## UBE2N Ubiquitin-conjugating enzyme E2 N, Homo sapiens [P61088] (entries 1 to 232 of 929)

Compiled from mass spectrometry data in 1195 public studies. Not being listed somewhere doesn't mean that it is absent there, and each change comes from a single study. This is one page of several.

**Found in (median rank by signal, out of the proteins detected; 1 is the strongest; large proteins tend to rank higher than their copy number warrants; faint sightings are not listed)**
* stem cell-derived islets  no. 78 of 4700 (1 study)
* medulloblastoma tumor  no. 130 of 8300 (1 study)
* CD4+ CAR-T cells  no. 120 of 5100 (1 study)
* HMy2.C1R cells  no. 150 of 7700 (1 study)
* Merkel cell carcinoma xenograft tumor (Homo sapiens with Mus musculus)  no. 180 of 11000 (1 study)
* A2780 cells  no. 160 of 7300 (3 studies, 120 to 200)
* SK-MEL-2 cells  no. 150 of 6600 (1 study)
* NIH:OVCAR-3 cells  no. 140 of 4900 (1 study)
* mobilized peripheral blood CD34+ cells  no. 180 of 8300 (1 study)
* leukemic stem/progenitor cells  no. 180 of 7800 (1 study)
* CD8+ CAR-T cells  no. 160 of 6400 (1 study)
* lymphoma cell lines  no. 190 of 9100 (1 study)
* ES-2 cells  no. 140 of 4800 (1 study)
* HEK293 Flp-In cells  no. 190 of 8400 (1 study)
* hepatic progenitor cells  no. 120 of 3400 (1 study)
* pluripotent stem cells  no. 160 of 5600 (1 study)
* A375R cells  no. 170 of 5600 (1 study)
* H460 cells  no. 180 of 6500 (1 study)
* colorectal adenoma  no. 170 of 5200 (2 studies, 150 to 180)
* intrahepatic cholangiocarcinoma cell lines  no. 120 of 2700 (1 study)
* aortic smooth muscle cells  no. 170 of 5300 (1 study)
* SK-N-BE(2)-C cells  no. 160 of 4700 (1 study)
* NB4 cells  no. 190 of 6000 (1 study)
* lung microvascular endothelial cells  no. 170 of 4600 (1 study)
* neuroepithelial stem cells  no. 150 of 3200 (1 study)
* OVSAHO cells  no. 180 of 5000 (1 study)
* teratoma  no. 160 of 3400 (1 study)
* LX-2 cells  no. 230 of 7300 (2 studies, 200 to 260)
* LGG275 astrocytoma cells  no. 190 of 5300 (1 study)
* medulloblastoma  no. 230 of 7700 (2 studies, 120 to 340)
* MM1 cells  no. 210 of 5600 (6 studies, 200 to 490)
* MDA-MB-415 cells  no. 180 of 4000 (1 study)
* perirhinal cortex  no. 200 of 4900 (1 study)
* maternal-fetal contact region  no. 100 of 1200 (1 study)
* iPSC-derived cardiomyocyte differentiation culture  no. 190 of 4400 (1 study)
* middle temporal gyrus  no. 160 of 3200 (1 study)
* 22Rv1 cells  no. 190 of 4200 (6 studies, 43 to 1100)
* CD4+CCR6+ T cells  no. 210 of 5000 (1 study)
* endothelial colony forming cells  no. 270 of 8300 (1 study)
* brain organoids (Homo sapiens with Oropouche virus)  no. 210 of 5200 (1 study)
* naive T cells  no. 220 of 5400 (1 study)
* BeWo b30 cells  no. 190 of 4000 (1 study)
* gingival fibroblasts (Homo sapiens with Human alphaherpesvirus 1)  no. 220 of 5200 (1 study)
* sensorimotor cortex  no. 170 of 3200 (1 study)
* KURAMOCHI cells  no. 220 of 5100 (1 study)
* A375 cells  no. 240 of 5900 (8 studies, middle half 160 to 350)
* chronic lymphocytic leukemia cells  no. 190 of 3800 (3 studies, 91 to 1100)
* EBC-1 cells  no. 220 of 5000 (2 studies, 170 to 270)
* PC-3 cells  no. 250 of 6400 (7 studies, 100 to 1700)
* HD-MB03 cells  no. 210 of 4300 (2 studies, 150 to 260)
* SD-1 cells  no. 240 of 5700 (1 study)
* ML-2 cells  no. 240 of 5800 (1 study)
* GP2d cells  no. 260 of 6700 (1 study)
* cancer-associated fibroblasts  no. 260 of 6700 (2 studies, 230 to 300)
* LPS141 cells  no. 260 of 6600 (1 study)
* patient-derived glioblastoma cells  no. 210 of 4100 (1 study)
* OPM-2 cells  no. 290 of 8100 (1 study)
* pancreatic duct-like organoids  no. 230 of 5200 (2 studies, 210 to 260)
* hESC-derived organoids  no. 280 of 7200 (1 study)
* iPSC-derived neurons  no. 270 of 6800 (6 studies, 200 to 610)
* SCaBER cells  no. 240 of 5400 (1 study)
* differentiated neurons  no. 190 of 3200 (1 study)
* vertebra  no. 250 of 5700 (1 study)
* rectal cancer  no. 210 of 4000 (1 study)
* SeAx cells  no. 200 of 3500 (1 study)
* CA1 region of hippocampus  no. 250 of 5300 (1 study)
* HGEK-16 gingival keratinocytes (Homo sapiens with Aggregatibacter actinomycetemcomitans)  no. 200 of 3300 (1 study)
* T47D cells  no. 240 of 4800 (7 studies, 160 to 880)
* neural stem cells  no. 320 of 8400 (2 studies, 200 to 440)
* MFM223 and MDA-MB-231 cells  no. 300 of 6900 (1 study)
* entorhinal cortex  no. 250 of 4800 (1 study)
* AML cells  no. 270 of 5700 (2 studies, 240 to 290)
* myotubes  no. 250 of 4800 (1 study)
* aortic endothelial cells  no. 330 of 8600 (1 study)
* DU145 cells  no. 280 of 6200 (2 studies, 280 to 290)
* cholangiocytes  no. 310 of 7500 (1 study)
* hepatocyte-like cells  no. 210 of 3300 (1 study)
* mammary xenograft tumor (Homo sapiens with Mus musculus)  no. 330 of 8100 (1 study)
* pancreatic neuroendocrine neoplasm  no. 300 of 7000 (1 study)
* HCC1937 cells  no. 230 of 4100 (1 study)
* neural retina  no. 100 of 810 (1 study)
* memory T cells  no. 280 of 5500 (1 study)
* KG-1a cells  no. 290 of 6000 (1 study)
* temporal cortex  no. 260 of 4800 (2 studies, 220 to 290)
* brain endothelial cells  no. 340 of 8500 (1 study)
* trophectoderm-like cells  no. 350 of 8600 (1 study)
* lung adenocarcinoma cells  no. 280 of 5600 (3 studies, 270 to 1500)
* SET-2 cells  no. 290 of 5900 (1 study)
* OMM2.5 cells  no. 220 of 3400 (1 study)
* HEL92.1.7 cells  no. 290 of 5800 (1 study)
* T-REx-293 cells  no. 330 of 7100 (2 studies, 270 to 390)
* neural progenitor cells  no. 270 of 4700 (4 studies, 150 to 780)
* lung endothelial cells  no. 360 of 8500 (1 study)
* colon goblet cells  no. 320 of 6800 (1 study)
* embryo  no. 140 of 1200 (1 study)
* iPSC-derived midbrain progenitor cells  no. 320 of 6700 (1 study)
* kidney endothelial cells  no. 370 of 8500 (1 study)
* skin organoid epidermis  no. 340 of 7100 (1 study)
* NCI-H23 cells  no. 310 of 6100 (2 studies, 270 to 360)
* jejunal enteroids  no. 330 of 6700 (1 study)
* HGEK-16 gingival keratinocytes (Homo sapiens with Aggregatibacter aphrophilus)  no. 230 of 3300 (1 study)
* liver endothelial cells  no. 370 of 8400 (1 study)
* MOLM-13 cells  no. 350 of 7600 (2 studies, 340 to 370)
* HAP1 cells  no. 340 of 7000 (8 studies, middle half 240 to 560)
* A549-ACE2 cells (Homo sapiens with Severe acute respiratory syndrome-related coronavirus)  no. 310 of 5700 (1 study)
* pericytes (Homo sapiens with Severe acute respiratory syndrome coronavirus 2)  no. 330 of 6500 (1 study)
* cortical plate  no. 210 of 2600 (1 study)
* pericytes (Homo sapiens with Human immunodeficiency virus 1 with Severe acute respiratory syndrome coronavirus 2)  no. 330 of 6500 (1 study)
* OCI-AML5 cells  no. 320 of 5900 (1 study)
* high-grade glioma  no. 200 of 2300 (1 study)
* cultured adipocytes  no. 320 of 6000 (1 study)
* cardiac endothelial cells  no. 380 of 8400 (1 study)
* IMR-32 cells  no. 240 of 3200 (1 study)
* WaGa cells (Homo sapiens with Merkel cell polyomavirus)  no. 270 of 4200 (1 study)
* MEG-01 cells  no. 360 of 7300 (2 studies, 290 to 430)
* prostate cancer cells  no. 360 of 7100 (3 studies, 200 to 690)
* K562 cells  no. 330 of 6200 (20 studies, middle half 200 to 530)
* pancreatic stellate cells  no. 280 of 4200 (1 study)
* iPSC-derived myoblasts  no. 320 of 5700 (1 study)
* SQ20B cells  no. 240 of 3200 (1 study)
* AGS cells  no. 310 of 5300 (3 studies, 290 to 340)
* HEK293 cells  no. 330 of 5900 (38 studies, middle half 250 to 510)
* glioblastoma tumor  no. 240 of 3100 (1 study)
* subcutaneous adipose tissue  no. 300 of 4800 (2 studies, 210 to 390)
* PeTa cells  no. 260 of 3700 (1 study)
* Panc-1 cells  no. 340 of 5900 (6 studies, 170 to 830)
* PL-21 cells  no. 330 of 5700 (1 study)
* HCT-15 cells  no. 330 of 5900 (2 studies, 99 to 570)
* PLB-985 cells  no. 340 of 5900 (1 study)
* astrocytes  no. 280 of 4000 (3 studies, 210 to 1000)
* SIG-M5 cells  no. 340 of 5800 (1 study)
* dentate gyrus  no. 310 of 4900 (1 study)
* KG-1 cells  no. 340 of 6000 (1 study)
* SH-SY5Y cells  no. 380 of 7300 (14 studies, middle half 150 to 500)
* liver metastasis  no. 370 of 7000 (1 study)
* SU-DIPGXIII cells  no. 230 of 2600 (1 study)
* CD4+ T cells  no. 400 of 7700 (3 studies, 160 to 2000)
* blood outgrowth endothelial cells  no. 410 of 8300 (1 study)
* A549-ACE2 cells  no. 340 of 5700 (3 studies, 300 to 3800)
* colon cancer cells  no. 360 of 6100 (1 study)
* substantia nigra  no. 320 of 4800 (3 studies, 300 to 510)
* cancer cell lines  no. 380 of 6900 (2 studies, 230 to 530)
* red blood cells  no. 130 of 760 (5 studies, 55 to 210)
* iPSC-derived midbrain dopaminergic neurons  no. 380 of 6800 (2 studies, 75 to 680)
* HGEK-16 gingival keratinocytes (Homo sapiens with Aggregatibacter aphrophilus with Aggregatibacter actinomycetemcomitans)  no. 270 of 3300 (1 study)
* type 2 skeletal muscle fibers  no. 200 of 1900 (1 study)
* A549-ACE2 cells (Homo sapiens with Severe acute respiratory syndrome coronavirus 2)  no. 350 of 5700 (3 studies, 310 to 3600)
* DKFZ-BT66 cells  no. 350 of 5700 (1 study)
* iPSC-derived podocytes  no. 270 of 3400 (1 study)
* H441 cells  no. 410 of 7600 (3 studies, 350 to 1300)
* ME-1 cells  no. 360 of 5800 (1 study)
* BJ-5ta cells  no. 380 of 6400 (1 study)
* SEM cells  no. 430 of 8100 (1 study)
* HEL cells  no. 350 of 5500 (1 study)
* urothelial cells (Homo sapiens with BK polyomavirus)  no. 410 of 7500 (1 study)
* A549 cells (Homo sapiens with Severe acute respiratory syndrome coronavirus 2)  no. 370 of 6000 (2 studies, 250 to 490)
* ovarian tumor  no. 420 of 7700 (2 studies, 310 to 520)
* transplanted colon organoids  no. 330 of 4700 (1 study)
* urothelial cells  no. 420 of 7500 (1 study)
* OSU-CLL cells  no. 140 of 840 (1 study)
* T cells  no. 300 of 3700 (7 studies, 110 to 1600)
* EOL-1 cells  no. 370 of 5900 (1 study)
* peripheral blood leukocytes  no. 310 of 4100 (1 study)
* ReN-derived astrocytes  no. 230 of 2300 (1 study)
* brain microvascular endothelial cells  no. 340 of 4900 (5 studies, 280 to 360)
* OV81.2 cells  no. 420 of 7200 (1 study)
* synovial fibroblasts  no. 230 of 2200 (1 study)
* H1299 cells  no. 420 of 7300 (3 studies, 170 to 510)
* JSQ-3 cells  no. 280 of 3300 (1 study)
* AC16 cells  no. 400 of 6500 (2 studies, 350 to 450)
* HFFF2 cells (Homo sapiens with Human betaherpesvirus 5)  no. 410 of 6800 (1 study)
* naive B cells  no. 290 of 3300 (2 studies, 200 to 380)
* melanoma  no. 430 of 7300 (3 studies, 150 to 1400)
* 1321N1 cells  no. 520 of 11000 (1 study)
* RS4;11 cells  no. 380 of 5800 (1 study)
* KM12SM cells  no. 410 of 6700 (1 study)
* VL-17A cells  no. 400 of 6100 (1 study)
* LS180 cells  no. 530 of 11000 (1 study)
* bone marrow  no. 310 of 3800 (2 studies, 160 to 470)
* Huh7 xenograft tumor (Homo sapiens with Mus musculus)  no. 340 of 4400 (1 study)
* BE(2)-C cells  no. 380 of 5400 (2 studies, 280 to 480)
* MV4-11 cells  no. 390 of 6000 (5 studies, 300 to 1400)
* induced neurons  no. 390 of 5900 (5 studies, 160 to 740)
* UMRC-2 cells  no. 250 of 2400 (1 study)
* HT-1080 cells  no. 460 of 8200 (3 studies, 250 to 820)
* CaOV3 cells  no. 370 of 5000 (1 study)
* A431/CCKBR cells  no. 310 of 3500 (1 study)
* endometrial organoids  no. 170 of 1100 (1 study)
* cerebral organoids  no. 390 of 5700 (8 studies, middle half 260 to 620)
* motor cortex  no. 290 of 3000 (1 study)
* brain  no. 340 of 4300 (6 studies, 89 to 1400)
* gingival crevicular fluid (Homo sapiens with microbial community)  no. 260 of 2500 (1 study)
* kidney organoids  no. 310 of 3500 (1 study)
* Ramos cells  no. 360 of 4500 (3 studies, 210 to 380)
* LUHMES cells  no. 360 of 4700 (2 studies, 130 to 600)
* ventricular zone  no. 270 of 2600 (1 study)
* OVCAR-8 cells  no. 420 of 6000 (1 study)
* prostate cancer organoids  no. 450 of 7100 (1 study)
* anterior lens capsule  no. 400 of 5500 (1 study)
* Flp-In 293 cells  no. 470 of 7700 (1 study)
* HGEK-16 gingival keratinocytes  no. 300 of 3100 (1 study)
* tumor interstitial fluid  no. 260 of 2200 (1 study)
* MCF7 cells  no. 370 of 4600 (25 studies, middle half 270 to 800)
* A549 cells  no. 440 of 6500 (22 studies, middle half 320 to 750)
* NCI-H2030 cells  no. 410 of 5600 (2 studies, 390 to 430)
* H1792 cells  no. 290 of 2900 (1 study)
* umbilical cord blood  no. 260 of 2200 (1 study)
* MAST109 cells  no. 510 of 8700 (1 study)
* UT-7 cells  no. 420 of 5900 (1 study)
* peripheral blood mononuclear cells  no. 340 of 3700 (2 studies, 100 to 570)
* LP-1 cells  no. 500 of 8100 (1 study)
* H292 cells  no. 230 of 1700 (1 study)
* differentiated neural progenitor cells  no. 430 of 5900 (1 study)
* SW620 cells  no. 450 of 6500 (5 studies, 310 to 720)
* VCaP cells  no. 440 of 6300 (2 studies, 390 to 490)
* induced pluripotent stem cells  no. 440 of 6200 (17 studies, middle half 340 to 640)
* KCNR cells  no. 520 of 8700 (1 study)
* NT2-D1 cells  no. 390 of 4800 (1 study)
* JeKo-1 cells  no. 420 of 5500 (1 study)
* intestinal epithelial cell monolayers  no. 420 of 5500 (1 study)
* bone marrow leukemic blasts  no. 260 of 2200 (1 study)
* RPE1 cells  no. 310 of 3000 (6 studies, 160 to 580)
* JHOC-5 cells  no. 470 of 6900 (2 studies, 180 to 760)
* QBI-293 cells  no. 480 of 7000 (1 study)
* Kasumi-1 cells  no. 380 of 4500 (3 studies, 350 to 660)
* urinary bladder  no. 390 of 4600 (1 study)
* NCI-H292 cells  no. 260 of 2000 (1 study)
* frontal lobe  no. 320 of 3000 (1 study)
* HFFF2 cells  no. 480 of 6700 (1 study)
* interventricular septum  no. 430 of 5400 (1 study)
* jejunal mucosa  no. 470 of 6400 (1 study)
* OCI-AML3 cells  no. 380 of 4300 (3 studies, 310 to 950)